Glycine max LOC100815780 (Coatomer subunit beta') [K7M3V5]

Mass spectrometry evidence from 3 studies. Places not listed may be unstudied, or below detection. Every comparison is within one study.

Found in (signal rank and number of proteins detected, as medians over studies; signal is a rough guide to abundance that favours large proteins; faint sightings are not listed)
root | #390 of 5500 (1 study)
radicle | #810 of 3100 (1 study)
leaf | #910 of 1900 (1 study)